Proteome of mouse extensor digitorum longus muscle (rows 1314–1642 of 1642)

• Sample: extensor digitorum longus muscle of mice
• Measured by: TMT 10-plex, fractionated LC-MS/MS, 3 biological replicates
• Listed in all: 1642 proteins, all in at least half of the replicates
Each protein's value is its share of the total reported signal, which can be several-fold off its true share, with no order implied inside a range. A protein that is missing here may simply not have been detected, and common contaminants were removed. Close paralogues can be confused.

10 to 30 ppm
ATP-binding cassette sub-family F member 1 (Abcf1); Acyl-CoA dehydrogenase family member 11 (Acad11); Lysophosphatidic acid phosphatase type 6 (Acp6); Alpha-centractin (Actr1a); Beta-centractin (Actr1b); Gamma-adducin (Add3); ADP-ribosylhydrolase ARH1 (Adprh); Putative adenosylhomocysteinase 3 (Ahcyl2); Activator of 90 kDa heat shock protein ATPase homolog 1 (Ahsa1); A-kinase anchor protein 1, mitochondrial (Akap1); RAC-alpha serine/threonine-protein kinase (Akt1); Succinate-semialdehyde dehydrogenase, mitochondrial (Aldh5a1); Alpha-protein kinase 3 (Alpk3); Acidic leucine-rich nuclear phosphoprotein 32 family member B (Anp32b); Aminopeptidase N (Anpep); Methylthioribulose-1-phosphate dehydratase (Apip); Apolipoprotein C-I (Apoc1); ADP-ribosylation factor 5 (Arf5); ADP-ribosylation factor GTPase-activating protein 1 (Arfgap1); cAMP-regulated phosphoprotein 19 (Arpp19); V-type proton ATPase subunit B, brain isoform (Atp6v1b2); V-type proton ATPase subunit F (Atp6v1f).
3'(2'),5'-bisphosphate nucleotidase 1 (Bpnt1); Mitotic checkpoint protein BUB3 (Bub3); eIF5-mimic protein 2 (Bzw1); Calcium/calmodulin-dependent protein kinase type 1D (Camk1d); Caveolae-associated protein 3 (Cavin3); Carbonyl reductase [NADPH] 2 (Cbr2); CD9 antigen (Cd9); CUGBP Elav-like family member 2 (Celf2); Cell cycle exit and neuronal differentiation protein 1 (Cend1); Centromere protein V (Cenpv); Complement factor I (Cfi); Chondroadherin (Chad); Chloride intracellular channel protein 4 (Clic4); Chloride intracellular channel protein 5 (Clic5); Calponin-2 (Cnn2); Protein cordon-bleu (Cobl); Collagen alpha-1(XVIII) chain (Col18a1); Collagen alpha-1(II) chain (Col2a1); Coatomer subunit beta (Copb1); COP9 signalosome complex subunit 6 (Cops6); Cytochrome c oxidase subunit 6A2, mitochondrial (Cox6a2); Ceruloplasmin (Cp).
Crk-like protein (Crkl); Casein kinase II subunit alpha (Csnk2a1); C-terminal-binding protein 2 (Ctbp2); Lysosomal protective protein (Ctsa); Cytochrome b5 type B (Cyb5b); Cytoplasmic FMR1-interacting protein 2 (Cyfip2); CYFIP-related Rac1 interactor B (Cyrib); Drebrin-like protein (Dbnl); Diablo IAP-binding mitochondrial protein (Diablo); DnaJ homolog subfamily C member 11 (Dnajc11); Dual specificity phosphatase 29 (Dusp29); Dual specificity protein phosphatase 3 (Dusp3); Cytoplasmic dynein 1 light intermediate chain 2 (Dync1li2); Dynein light chain roadblock-type 1 (Dynlrb1); Uncharacterized protein C4orf54 homolog (E0CYV9); Extracellular matrix protein 1 (Ecm1); Evolutionarily conserved signaling intermediate in Toll pathway, mitochondrial (Ecsit); EGF-containing fibulin-like extracellular matrix protein 1 (Efemp1); EH domain-binding protein 1-like protein 1 (Ehbp1l1); Eukaryotic translation initiation factor 1A (Eif1a); Eukaryotic translation initiation factor 2A (Eif2a); Eukaryotic translation initiation factor 2 subunit 1 (Eif2s1).
Eukaryotic translation initiation factor 3 subunit F (Eif3f); Eukaryotic translation initiation factor 3 subunit K (Eif3k); Eukaryotic initiation factor 4A-III (Eif4a3); Eukaryotic translation initiation factor 4E (Eif4e); Eukaryotic translation initiation factor 5 (Eif5); Endoplasmic reticulum resident protein 44 (Erp44); Phenylalanine--tRNA ligase beta subunit (Farsb); Fibrillin-2 (Fbn2); FH1/FH2 domain-containing protein 1 (Fhod1); Filamin-B (Flnb); Flotillin-1 (Flot1); Fascin (Fscn1); Fibronectin type III and SPRY domain-containing protein 2 (Fsd2); FYVE and coiled-coil domain-containing protein 1 (Fyco1); Ras GTPase-activating protein-binding protein 2 (G3bp2); ATPase GET3 (Get3); Glutaminase kidney isoform, mitochondrial (Gls); Guanine nucleotide-binding protein G(I)/G(S)/G(T) subunit beta-1 (Gnb1); Guanine nucleotide-binding protein G(I)/G(S)/G(T) subunit beta-2 (Gnb2); Gephyrin (Gphn); Alanine aminotransferase 1 (Gpt); Glutathione peroxidase 1 (Gpx1).
Histone H2AX (H2ax); Hepatoma-derived growth factor (Hdgf); Haloacid dehalogenase-like hydrolase domain-containing 5 (Hdhd5); Hexokinase-1 (Hk1); High mobility group protein HMG-I/HMG-Y (Hmga1); Non-histone chromosomal protein HMG-14 (Hmgn1); Heterogeneous nuclear ribonucleoprotein A/B (Hnrnpab); Heterogeneous nuclear ribonucleoprotein D-like (Hnrnpdl); Heat shock 70 kDa protein 12B (Hspa12b); Isoleucine--tRNA ligase, cytoplasmic (Iars1); Iron-sulfur cluster assembly factor IBA57, mitochondrial (Iba57); Interleukin-1 receptor accessory protein (Il1rap); Interleukin enhancer-binding factor 2 (Ilf2); Iron-sulfur cluster assembly 1 homolog, mitochondrial (Isca1); Integrin alpha-6 (Itga6); Integrin beta-1 (Itgb1); Integrin beta-4 (Itgb4); Inter-alpha-trypsin inhibitor heavy chain H2 (Itih2); Kinesin-like protein KIF1B (Kif1b); Importin subunit alpha-3 (Kpna4); Kynurenine--oxoglutarate transaminase 3 (Kyat3); LIM and calponin homology domains-containing protein 1 (Limch1).
Leiomodin-1 (Lmod1); Lipoma-preferred partner homolog (Lpp); Leucine-rich repeat-containing protein 20 (Lrrc20); Leucine-rich repeat-containing protein 47 (Lrrc47); Putative RNA-binding protein Luc7-like 2 (Luc7l2); Cation-dependent mannose-6-phosphate receptor (M6pr); Core histone macro-H2A.2 (Macroh2a2); Dual specificity mitogen-activated protein kinase kinase 2 (Map2k2); MAP7 domain-containing protein 1 (Map7d1); Mitogen-activated protein kinase 1 (Mapk1); Mitogen-activated protein kinase 3 (Mapk3); Mitogen-activated protein kinase 9 (Mapk9); Methionine--tRNA ligase, cytoplasmic (Mars1); Muscleblind-like protein 2 (Mbnl2); Methyl-CpG-binding protein 2 (Mecp2); Protein MEMO1 (Memo1); Monoglyceride lipase (Mgll); Myeloid leukemia factor 1 (Mlf1); Methylthioribose-1-phosphate isomerase (Mri1); Large ribosomal subunit protein uL1m (Mrpl1); Large ribosomal subunit protein uL11m (Mrpl11); Large ribosomal subunit protein bL28m (Mrpl28).
Small ribosomal subunit protein mS22 (Mrps22); Large ribosomal subunit protein mL65 (Mrps30); RNA-binding protein Musashi homolog 2 (Msi2); Metallothionein-1 (Mt1); Metallothionein-2 (Mt2); Myotrophin (Mtpn); Myb-binding protein 1A (Mybbp1a); Myeloid-derived growth factor (Mydgf); Myosin-10 (Myh10); Myosin regulatory light chain 10 (Myl10); Myosin regulatory light chain 12B (Myl12b); Myoferlin (Myof); N-alpha-acetyltransferase 15, NatA auxiliary subunit (Naa15); NEDD8-activating enzyme E1 regulatory subunit (Nae1); ATP-dependent (S)-NAD(P)H-hydrate dehydratase (Naxd); Neutral cholesterol ester hydrolase 1 (Nceh1); Protein NDRG1 (Ndrg1); Complex I intermediate-associated protein 30, mitochondrial (Ndufaf1); NADH dehydrogenase [ubiquinone] 1 alpha subcomplex assembly factor 2 (Ndufaf2); Neudesin (Nenf); Nuclear factor 1 A-type (Nfia); Nuclear factor 1 C-type (Nfic).
Glycylpeptide N-tetradecanoyltransferase 1 (Nmt1); Ribosyldihydronicotinamide dehydrogenase [quinone] (Nqo2); Vesicle-fusing ATPase (Nsf); 5'(3')-deoxyribonucleotidase, cytosolic type (Nt5c); Nuclear migration protein nudC (Nudc); Alpha-1-acid glycoprotein 1 (Orm1); 4'-phosphopantetheine phosphatase (Pank4); Choline-phosphate cytidylyltransferase A (Pcyt1a); Protein disulfide-isomerase A4 (Pdia4); [Pyruvate dehydrogenase (acetyl-transferring)] kinase isozyme 1, mitochondrial (Pdk1); PDZ and LIM domain protein 5 (Pdlim5); Prefoldin subunit 5 (Pfdn5); Serine/threonine-protein phosphatase PGAM5, mitochondrial (Pgam5); Perilipin-3 (Plin3); Serum paraoxonase/lactonase 3 (Pon3); Peptidyl-prolyl cis-trans isomerase-like 1 (Ppil1); Serine/threonine-protein phosphatase 2A 56 kDa regulatory subunit gamma isoform (Ppp2r5c); Serine/threonine-protein phosphatase 2B catalytic subunit beta isoform (Ppp3cb); Serine/threonine-protein phosphatase 6 catalytic subunit (Ppp6c); Proteoglycan 4 (Prg4); 5'-AMP-activated protein kinase catalytic subunit alpha-2 (Prkaa2); cAMP-dependent protein kinase catalytic subunit beta (Prkacb).
Protein kinase C theta type (Prkcq); Glucosidase 2 subunit beta (Prkcsh); Prolyl-tRNA synthetase associated domain-containing protein 1 (Prorsd1); Pre-mRNA-processing-splicing factor 8 (Prpf8); Proteasome activator complex subunit 1 (Psme1); Prothymosin alpha (Ptma); Serine/threonine-protein phosphatase 2A activator (Ptpa); UPF0598 protein C8orf82 homolog (Q8VE95); Ras-related protein Rab-35 (Rab35); Ras-related protein Rab-6A (Rab6a); Ras-related protein Rab-8A (Rab8a); UV excision repair protein RAD23 homolog B (Rad23b); Reticulocalbin-2 (Rcn2); Rho-related GTP-binding protein RhoG (Rhog); Large ribosomal subunit protein eL15 (Rpl15); Small ribosomal subunit protein eS17 (Rps17); Ras-related protein R-Ras (Rras); Reticulon-3 (Rtn3); RuvB-like 2 (Ruvbl2); Protein S100-A9 (S100a9); Ribosome maturation protein SBDS (Sbds); Protein transport protein Sec31A (Sec31a).
Thioredoxin reductase-like selenoprotein T (Selenot); Serine protease inhibitor A3M (Serpina3m); Protein SET (Set); Small glutamine-rich tetratricopeptide repeat-containing protein alpha (Sgta); SH3 domain-binding glutamic acid-rich-like protein 3 (Sh3bgrl3); Long-chain fatty acid transport protein 1 (Slc27a1); U1 small nuclear ribonucleoprotein A (Snrpa); Small nuclear ribonucleoprotein Sm D2 (Snrpd2); Small nuclear ribonucleoprotein Sm D3 (Snrpd3); NHP2-like protein 1 (Snu13); Extracellular superoxide dismutase [Cu-Zn] (Sod3); C-Jun-amino-terminal kinase-interacting protein 4 (Spag9); Spartin (Spart); Sequestosome-1 (Sqstm1); Signal recognition particle subunit SRP54 (Srp54); Signal recognition particle receptor subunit alpha (Srpra); Signal recognition particle receptor subunit beta (Srprb); Serine/arginine-rich splicing factor 4 (Srsf4); Signal transducer and activator of transcription 3 (Stat3); Serine/threonine-protein kinase 38 (Stk38); Dolichyl-diphosphooligosaccharide--protein glycosyltransferase subunit STT3B (Stt3b); Syntaxin-12 (Stx12).
Syntaxin-binding protein 6 (Stxbp6); Sulfotransferase 1A1 (Sult1a1); Threonine--tRNA ligase 2, cytoplasmic (Tars3); Tubulin-folding cofactor B (Tbcb); Transcription elongation factor A protein-like 5 (Tceal5); Thyroid hormone receptor-associated protein 3 (Thrap3); Mitochondrial import inner membrane translocase subunit Tim10 (Timm10); Translation machinery-associated protein 7 (Tma7); Trimeric intracellular cation channel type B (Tmem38b); Tenomodulin (Tnmd); Troponin T, slow skeletal muscle (Tnnt1); Target of Myb1 membrane trafficking protein (Tom1); Mitochondrial import receptor subunit TOM40 homolog (Tomm40); Tripartite motif-containing protein 16 (Trim16); Transcription intermediary factor 1-beta (Trim28); CCA tRNA nucleotidyltransferase 1, mitochondrial (Trnt1); Thiosulfate sulfurtransferase (Tst); Tubulin beta-2A chain (Tubb2a); Thioredoxin domain-containing protein 17 (Txndc17); Splicing factor U2AF 35 kDa subunit (U2af1); UDP-N-acetylhexosamine pyrophosphorylase-like protein 1 (Uap1l1); NEDD8-activating enzyme E1 catalytic subunit (Uba3).
Ubiquitin-conjugating enzyme E2 G1 (Ube2g1); E3 ubiquitin-protein ligase UBR4 (Ubr4); UBX domain-containing protein 1 (Ubxn1); UBX domain-containing protein 4 (Ubxn4); Ubiquitin carboxyl-terminal hydrolase 4 (Usp4); Ubiquitin carboxyl-terminal hydrolase 47 (Usp47); Vacuolar protein sorting-associated protein 26A (Vps26a); WD repeat and FYVE domain-containing protein 1 (Wdfy1).

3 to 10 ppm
Mitochondrial potassium channel ATP-binding subunit (Abcb8); Long-chain-fatty-acid--CoA ligase 6 (Acsl6); A-kinase anchor protein 12 (Akap12); DNA repair nuclease/redox regulator APEX1 (Apex1); Apolipoprotein C-III (Apoc3); DCC-interacting protein 13-alpha (Appl1); DCC-interacting protein 13-beta (Appl2); ATP synthase mitochondrial F1 complex assembly factor 1 (Atpaf1); Large proline-rich protein BAG6 (Bag6); Branched-chain alpha-ketoacid dehydrogenase kinase (Bckdk); Carbonyl reductase [NADPH] 3 (Cbr3); Clustered mitochondria protein homolog (Cluh); Calponin-3 (Cnn3); Collagen alpha-1(XXVIII) chain (Col28a1); Coronin-1B (Coro1b); Dipeptidyl peptidase 1 (Ctsc); ATP-dependent RNA helicase DHX15 (Dhx15); ATP-dependent RNA helicase A (Dhx9); DnaJ homolog subfamily A member 1 (Dnaja1); DnaJ homolog subfamily B member 2 (Dnajb2).
Dynein light chain 1, cytoplasmic (Dynll1); Erlin-2 (Erlin2); Neutral alpha-glucosidase AB (Ganab); Guanine deaminase (Gda); Guanine nucleotide-binding protein subunit alpha-11 (Gna11); Maleylacetoacetate isomerase (Gstz1); Histone H2B type 1-P (Hist1h2bp); Heterogeneous nuclear ribonucleoprotein A0 (Hnrnpa0); Heat shock 70 kDa protein 1A (Hspa1a); Heat shock-related 70 kDa protein 2 (Hspa2); Heat shock protein 105 kDa (Hsph1); E3 ubiquitin-protein ligase HUWE1 (Huwe1); Ig gamma-1 chain C region, membrane-bound form (Ighg1); Galectin-related protein (Lgalsl); LIM and senescent cell antigen-like-containing domain protein 2 (Lims2); Leucyl-cystinyl aminopeptidase (Lnpep); Leucine-rich repeat-containing protein 39 (Lrrc39); Microtubule-associated protein RP/EB family member 1 (Mapre1); Large ribosomal subunit protein mL62 (Mrpl58); Small ribosomal subunit protein mS23 (Mrps23).
Mitochondrial peptide methionine sulfoxide reductase (Msra); Protein LYRIC (Mtdh); Nucleolar protein 56 (Nop56); PGC-1 and ERR-induced regulator in muscle protein 1 (Perm1); Plectin (Plec); Perilipin-1 (Plin1); Proteasome subunit beta type-3 (Psmb3); Prostaglandin reductase-3 (Ptgr3); Ras-related protein Rab-3A (Rab3a); Geranylgeranyl transferase type-2 subunit alpha (Rabggta); Serine hydrolase RBBP9 (Rbbp9); Reticulocalbin-3 (Rcn3); Ras-related protein R-Ras2 (Rras2); Reticulon-4 (Rtn4); Somatomedin-B and thrombospondin type-1 domain-containing protein (Sbspon); Septin-8 (Septin8); Smoothelin (Smtn); Treacle protein (Tcof1); Transmembrane protein 43 (Tmem43); Tropomodulin-3 (Tmod3).
Protein disulfide-isomerase TMX3 (Tmx3); Transportin-1 (Tnpo1); TOM1-like protein 2 (Tom1l2); Tripartite motif-containing protein 54 (Trim54); Ubiquitin-ribosomal protein eL40 fusion protein (Uba52); Ubiquinol-cytochrome c reductase complex assembly factor 2 (Uqcc2); Y-box-binding protein 1 (Ybx1); Y-box-binding protein 3 (Ybx3).

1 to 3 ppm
Low molecular weight phosphotyrosine protein phosphatase (Acp1); AP-2 complex subunit beta (Ap2b1); N(G),N(G)-dimethylarginine dimethylaminohydrolase 1 (Ddah1); Heat shock 70 kDa protein 1B (Hspa1b); Inhibitor of carbonic anhydrase (Inhca); Plastin-2 (Lcp1); U6 snRNA-associated Sm-like protein LSm2 (Lsm2); Phosphoacetylglucosamine mutase (Pgm3); Protein phosphatase 1 regulatory subunit 12A (Ppp1r12a); Protein phosphatase 1 regulatory subunit 12C (Ppp1r12c); Serine protease inhibitor A3N (Serpina3n).